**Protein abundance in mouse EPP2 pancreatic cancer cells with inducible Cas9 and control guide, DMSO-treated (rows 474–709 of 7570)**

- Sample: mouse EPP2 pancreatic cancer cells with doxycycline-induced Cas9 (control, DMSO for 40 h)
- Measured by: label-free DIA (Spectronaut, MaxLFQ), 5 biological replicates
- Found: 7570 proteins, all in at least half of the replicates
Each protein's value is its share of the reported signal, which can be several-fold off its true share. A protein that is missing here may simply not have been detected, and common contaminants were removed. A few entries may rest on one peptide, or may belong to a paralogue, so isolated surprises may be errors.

- Eef1b – Elongation factor 1-beta  310 ppm
- Tpt1 – Translationally-controlled tumor protein  310 ppm
- Pabpc4 – Polyadenylate-binding protein  310 ppm
- Srsf6 – Serine/arginine-rich splicing factor 6  310 ppm
- Umps – Uridine 5'-monophosphate synthase  310 ppm
- Thop1 – Thimet oligopeptidase  310 ppm
- Rpl29 – Large ribosomal subunit protein eL29  310 ppm
- Xpo1 – Exportin-1  310 ppm
- Txnrd1 – Thioredoxin reductase 1, cytoplasmic  310 ppm
- Fdps – Farnesyl pyrophosphate synthase  310 ppm
- Rpl39 – Large ribosomal subunit protein eL39  310 ppm
- Flnc – Filamin-C  300 ppm
- Rcc1 – Regulator of chromosome condensation  300 ppm
- Vapa – Vesicle-associated membrane protein-associated protein A  300 ppm
- Idh2 – Isocitrate dehydrogenase [NADP], mitochondrial  300 ppm
- Get3 – ATPase GET3  300 ppm
- Lima1 – LIM domain and actin-binding protein 1  300 ppm
- Sf3a1 – Splicing factor 3A subunit 1  300 ppm
- Gsr – Glutathione reductase, mitochondrial  300 ppm
- Dlst – Dihydrolipoyllysine-residue succinyltransferase component of 2-oxoglutarate dehydrogenase complex, mitochondrial  300 ppm
- Rbm8a – RNA-binding protein 8A  300 ppm
- Caprin1 – Caprin-1  290 ppm
- Kpna4 – Importin subunit alpha-3  290 ppm
- Abcf1 – ATP-binding cassette sub-family F member 1  290 ppm
- Psmd14 – 26S proteasome non-ATPase regulatory subunit 14  290 ppm
- Cap1 – Adenylyl cyclase-associated protein 1  290 ppm
- Fubp1 – Far upstream element-binding protein 1  290 ppm
- Srrm2 – Serine/arginine repetitive matrix protein 2  290 ppm
- Rplp1 – Large ribosomal subunit protein P1  290 ppm
- Mcm4 – DNA replication licensing factor MCM4  290 ppm
- Ctbp2 – C-terminal-binding protein 2  290 ppm
- Acly – ATP-citrate synthase  290 ppm
- Pdap1 – 28 kDa heat- and acid-stable phosphoprotein  290 ppm
- Rplp2 – Large ribosomal subunit protein P2  290 ppm
- Cttn – Src substrate cortactin  290 ppm
- Snrnp70 – U1 small nuclear ribonucleoprotein 70 kDa  290 ppm
- Nedd4 – E3 ubiquitin-protein ligase NEDD4  290 ppm
- Dhx15 – ATP-dependent RNA helicase DHX15  290 ppm
- Psmd3 – 26S proteasome non-ATPase regulatory subunit 3  290 ppm
- Srrt – Serrate RNA effector molecule homolog  290 ppm
- Ube2m – NEDD8-conjugating enzyme Ubc12  290 ppm
- Sumo3 – Small ubiquitin-related modifier 3  290 ppm
- Ddx1 – ATP-dependent RNA helicase DDX1  290 ppm
- Adsl – Adenylosuccinate lyase  290 ppm
- Lars1 – Leucine--tRNA ligase, cytoplasmic  290 ppm
- Nampt – Nicotinamide phosphoribosyltransferase  280 ppm
- Pdha1 – Pyruvate dehydrogenase E1 component subunit alpha, somatic form, mitochondrial  280 ppm
- Psmb2 – Proteasome subunit beta type-2  280 ppm
- Tars1 – Threonine--tRNA ligase 1, cytoplasmic  280 ppm
- Ctps1 – CTP synthase 1  280 ppm
- Krt19 – Keratin, type I cytoskeletal 19  280 ppm
- Gart – Trifunctional purine biosynthetic protein adenosine-3  280 ppm
- Dld – Dihydrolipoyl dehydrogenase, mitochondrial  280 ppm
- Greb1l – GREB1-like protein  280 ppm
- Aimp1 – Aminoacyl tRNA synthase complex-interacting multifunctional protein 1  280 ppm
- Eif2a – Eukaryotic translation initiation factor 2A  280 ppm
- Pfas – Phosphoribosylformylglycinamidine synthase  280 ppm
- Capza2 – F-actin-capping protein subunit alpha-2  280 ppm
- Septin7 – Septin-7  280 ppm
- Lrpprc – Leucine-rich PPR motif-containing protein, mitochondrial  280 ppm
- Eif3i – Eukaryotic translation initiation factor 3 subunit I  280 ppm
- Sptan1 – Spectrin alpha chain, non-erythrocytic 1  280 ppm
- Nans – N-acetylneuraminate-9-phosphate synthase  280 ppm
- Eif5 – Eukaryotic translation initiation factor 5  270 ppm
- Gnai2 – Guanine nucleotide-binding protein G(i) subunit alpha-2  270 ppm
- Rap1a – Ras-related protein Rap-1A  270 ppm
- Stmn1 – Stathmin  270 ppm
- Sub1 – Activated RNA polymerase II transcriptional coactivator p15  270 ppm
- Gm6489 – Predicted gene 6489  270 ppm
- Eif3e – Eukaryotic translation initiation factor 3 subunit E  270 ppm
- Psmc5 – 26S proteasome regulatory subunit 8  270 ppm
- Rab2a – Ras-related protein Rab-2A  270 ppm
- Mthfd1l – Monofunctional C1-tetrahydrofolate synthase, mitochondrial  270 ppm
- Ppp2ca – Serine/threonine-protein phosphatase 2A catalytic subunit alpha isoform  270 ppm
- Zfp334 – Zinc finger protein 334  270 ppm
- Naa15 – N-alpha-acetyltransferase 15, NatA auxiliary subunit  270 ppm
- Mars1 – Methionine--tRNA ligase, cytoplasmic  270 ppm
- Ndufa4 – Cytochrome c oxidase subunit NDUFA4  270 ppm
- Eif3k – Eukaryotic translation initiation factor 3 subunit K  270 ppm
- Bsg – Basigin  270 ppm
- H2ac21 – Histone H2A type 2-B  270 ppm
- Hars1 – Histidine--tRNA ligase, cytoplasmic  270 ppm
- Mta2 – Metastasis-associated protein MTA2  270 ppm
- Gspt1 – Eukaryotic peptide chain release factor GTP-binding subunit ERF3A  270 ppm
- Eif4g2 – Eukaryotic translation initiation factor 4 gamma 2  270 ppm
- Usp5 – Ubiquitin carboxyl-terminal hydrolase 5  270 ppm
- Aco2 – Aconitate hydratase, mitochondrial  260 ppm
- Atp1a1 – Sodium/potassium-transporting ATPase subunit alpha-1  260 ppm
- Ccs – Copper chaperone for superoxide dismutase  260 ppm
- Ptpa – Serine/threonine-protein phosphatase 2A activator  260 ppm
- Psmb7 – Proteasome subunit beta type-7  260 ppm
- Ubxn1 – UBX domain-containing protein 1  260 ppm
- Ppat – Amidophosphoribosyltransferase  260 ppm
- Pdcd6ip – Programmed cell death 6-interacting protein  260 ppm
- Cpne1 – Copine-1  260 ppm
- Upf1 – Regulator of nonsense transcripts 1  260 ppm
- Strap – Serine-threonine kinase receptor-associated protein  260 ppm
- Mapre1 – Microtubule-associated protein RP/EB family member 1  260 ppm
- Cdv3 – Protein CDV3  260 ppm
- P4ha1 – Prolyl 4-hydroxylase subunit alpha-1  260 ppm
- Abce1 – ATP-binding cassette sub-family E member 1  260 ppm
- Atp5pb – ATP synthase peripheral stalk subunit b, mitochondrial  260 ppm
- Sdha – Succinate dehydrogenase [ubiquinone] flavoprotein subunit, mitochondrial  260 ppm
- Rps27 – Small ribosomal subunit protein eS27  260 ppm
- Ttll12 – Tubulin--tyrosine ligase-like protein 12  260 ppm
- Tpp2 – Tripeptidyl-peptidase 2  260 ppm
- Rrm1 – Ribonucleoside-diphosphate reductase large subunit  260 ppm
- Api5 – Apoptosis inhibitor 5  250 ppm
- Psip1 – PC4 and SFRS1-interacting protein  250 ppm
- Fen1 – Flap endonuclease 1  250 ppm
- Lman2 – Vesicular integral-membrane protein VIP36  250 ppm
- Snrpa – U1 small nuclear ribonucleoprotein A  250 ppm
- Ak2 – Adenylate kinase 2, mitochondrial  250 ppm
- Prpf8 – Pre-mRNA-processing-splicing factor 8  250 ppm
- Cavin1 – Caveolae-associated protein 1  250 ppm
- Dnaja1 – DnaJ homolog subfamily A member 1  250 ppm
- Arpc2 – Actin-related protein 2/3 complex subunit 2  250 ppm
- Qars1 – Glutamine--tRNA ligase  250 ppm
- Park7 – Parkinson disease protein 7 homolog  250 ppm
- Psmb5 – Proteasome subunit beta type-5  250 ppm
- Phb2 – Prohibitin-2  250 ppm
- Blmh – Bleomycin hydrolase  240 ppm
- Idh3a – Isocitrate dehydrogenase [NAD] subunit alpha, mitochondrial  240 ppm
- Magoh – Protein mago nashi homolog  240 ppm
- Taldo1 – Transaldolase  240 ppm
- Tln1 – Talin-1  240 ppm
- Pde4a – 3',5'-cyclic-AMP phosphodiesterase 4A  240 ppm
- Copb2 – Coatomer subunit beta'  240 ppm
- Abcf2 – ATP-binding cassette sub-family F member 2  240 ppm
- U2af1l4 – Splicing factor U2AF 26 kDa subunit  240 ppm
- Larp1 – La-related protein 1  240 ppm
- Nudt21 – Cleavage and polyadenylation specificity factor subunit 5  240 ppm
- Eif3l – Eukaryotic translation initiation factor 3 subunit L  240 ppm
- Txndc5 – Thioredoxin domain-containing protein 5  240 ppm
- Itgb1 – Integrin beta-1  240 ppm
- Nedd4l – E3 ubiquitin-protein ligase NEDD4-like  240 ppm
- Cars1 – Cysteine--tRNA ligase, cytoplasmic  240 ppm
- Ppp1ca – Serine/threonine-protein phosphatase PP1-alpha catalytic subunit  240 ppm
- Ddost – Dolichyl-diphosphooligosaccharide--protein glycosyltransferase 48 kDa subunit  240 ppm
- Pycr2 – Pyrroline-5-carboxylate reductase 2  240 ppm
- Idh1 – Isocitrate dehydrogenase [NADP] cytoplasmic  240 ppm
- Psma2 – Proteasome subunit alpha type-2  240 ppm
- Npm3 – Nucleoplasmin-3  240 ppm
- Hprt1 – Hypoxanthine-guanine phosphoribosyltransferase  240 ppm
- Mbnl1 – Muscleblind-like protein 1  240 ppm
- Vps35 – Vacuolar protein sorting-associated protein 35  240 ppm
- Tagln3 – Transgelin-3  240 ppm
- Dync1h1 – Cytoplasmic dynein 1 heavy chain 1  240 ppm
- Wdr77 – Methylosome protein WDR77  240 ppm
- Dazap1 – DAZ-associated protein 1  240 ppm
- Tcerg1 – Transcription elongation regulator 1  230 ppm
- Aars1 – Alanine--tRNA ligase, cytoplasmic  230 ppm
- Pcnp – PEST proteolytic signal-containing nuclear protein  230 ppm
- Anxa7 – Annexin A7  230 ppm
- Snrnp200 – U5 small nuclear ribonucleoprotein 200 kDa helicase  230 ppm
- Nup93 – Nuclear pore complex protein Nup93  230 ppm
- Aldh2 – Aldehyde dehydrogenase, mitochondrial  230 ppm
- Map1lc3b – Microtubule-associated protein 1 light chain 3 beta  230 ppm
- Cdk2 – Cyclin-dependent kinase 2  230 ppm
- Nasp – Nuclear autoantigenic sperm protein  230 ppm
- Mapk3 – Mitogen-activated protein kinase 3  230 ppm
- Rtcb – RNA-splicing ligase RtcB homolog  230 ppm
- Ppp2r2a – Serine/threonine-protein phosphatase 2A 55 kDa regulatory subunit B alpha isoform  230 ppm
- Mapk1 – Mitogen-activated protein kinase 1  230 ppm
- Arcn1 – Coatomer subunit delta  230 ppm
- Matr3 – Matrin-3  230 ppm
- Top1 – DNA topoisomerase 1  230 ppm
- Rbbp7 – Histone-binding protein RBBP7  230 ppm
- S100a4 – Protein S100-A4  230 ppm
- Rab6b – Ras-related protein Rab-6B  230 ppm
- Shmt1 – Serine hydroxymethyltransferase, cytosolic  230 ppm
- Snrpe – Small nuclear ribonucleoprotein E  230 ppm
- Psmd12 – 26S proteasome non-ATPase regulatory subunit 12  220 ppm
- Hnrnpul2 – Heterogeneous nuclear ribonucleoprotein U-like protein 2  220 ppm
- Pak2 – Serine/threonine-protein kinase PAK 2  220 ppm
- Arf6 – ADP-ribosylation factor 6  220 ppm
- Igf2bp3 – Insulin-like growth factor 2 mRNA-binding protein 3  220 ppm
- Psmb3 – Proteasome subunit beta type-3  220 ppm
- Alkbh7 – Alpha-ketoglutarate-dependent dioxygenase alkB homolog 7, mitochondrial  220 ppm
- Pls3 – Plastin-3  220 ppm
- Chmp4b – Charged multivesicular body protein 4b  220 ppm
- Casp3 – Caspase-3  220 ppm
- Glud1 – Glutamate dehydrogenase 1, mitochondrial  220 ppm
- Cycs – Cytochrome c, somatic  220 ppm
- Safb2 – Scaffold attachment factor B2  220 ppm
- Ilf2 – Interleukin enhancer-binding factor 2  220 ppm
- Farsb – Phenylalanine--tRNA ligase beta subunit  220 ppm
- Rpl37a – Large ribosomal subunit protein eL43  220 ppm
- Lyar – Cell growth-regulating nucleolar protein  220 ppm
- Rangap1 – Ran GTPase-activating protein 1  220 ppm
- Tpm1 – Tropomyosin alpha-1 chain  220 ppm
- Thrap3 – Thyroid hormone receptor-associated protein 3  220 ppm
- Drg1 – Developmentally-regulated GTP-binding protein 1  220 ppm
- Pfkl – ATP-dependent 6-phosphofructokinase, liver type  220 ppm
- Tra2b – Transformer-2 protein homolog beta  220 ppm
- Arpc5 – Actin-related protein 2/3 complex subunit 5  220 ppm
- Mrto4 – mRNA turnover protein 4 homolog  220 ppm
- Ddx6 – Probable ATP-dependent RNA helicase DDX6  210 ppm
- Plekhg6 – Pleckstrin homology domain-containing family G member 6  210 ppm
- Ide – Insulin-degrading enzyme  210 ppm
- Tcof1 – Treacle protein  210 ppm
- Snrpa1 – U2 small nuclear ribonucleoprotein A'  210 ppm
- Psmb8 – Proteasome subunit beta type-8  210 ppm
- Rab5a – Ras-related protein Rab-5A  210 ppm
- Vcl – Vinculin  210 ppm
- Ilf3 – Interleukin enhancer-binding factor 3  210 ppm
- Psmd1 – 26S proteasome non-ATPase regulatory subunit 1  210 ppm
- C1qbp – Complement component 1 Q subcomponent-binding protein, mitochondrial  210 ppm
- Rbm39 – RNA-binding protein 39  210 ppm
- Hyou1 – Hypoxia up-regulated protein 1  210 ppm
- Ppp1cb – Serine/threonine-protein phosphatase PP1-beta catalytic subunit  210 ppm
- Adrm1 – Proteasomal ubiquitin receptor ADRM1  210 ppm
- Acat1 – Acetyl-CoA acetyltransferase, mitochondrial  210 ppm
- Prkcsh – Glucosidase 2 subunit beta  200 ppm
- Ipo9 – Importin-9  200 ppm
- Asph – Aspartyl/asparaginyl beta-hydroxylase  200 ppm
- Map4 – Microtubule-associated protein 4  200 ppm
- Timm50 – Mitochondrial import inner membrane translocase subunit TIM50  200 ppm
- Cops4 – COP9 signalosome complex subunit 4  200 ppm
- Tmco5b – Transmembrane and coiled-coil domain-containing protein 5B  200 ppm
- Gls – Glutaminase kidney isoform, mitochondrial  200 ppm
- Srsf5 – Serine/arginine-rich splicing factor 5  200 ppm
- Adk – Adenosine kinase  200 ppm
- Lasp1 – LIM and SH3 domain protein 1  200 ppm
- Mthfd2 – Bifunctional methylenetetrahydrofolate dehydrogenase/cyclohydrolase, mitochondrial  200 ppm
- Kat6a – Histone acetyltransferase KAT6A  200 ppm
- Prdx4 – Peroxiredoxin-4  200 ppm
- Hadhb – Trifunctional enzyme subunit beta, mitochondrial  200 ppm
- Sae1 – SUMO-activating enzyme subunit 1  200 ppm
- Uchl5 – Ubiquitin carboxyl-terminal hydrolase isozyme L5  200 ppm
- Atp5mg – ATP synthase F(0) complex subunit g, mitochondrial  200 ppm
- Fkbp1a – Peptidyl-prolyl cis-trans isomerase FKBP1A  200 ppm
- Cpsf6 – Cleavage and polyadenylation specificity factor subunit 6  200 ppm
- Arl3 – ADP-ribosylation factor-like protein 3  200 ppm
- Abracl – Costars family protein ABRACL  200 ppm
- Ddx18 – ATP-dependent RNA helicase DDX18  200 ppm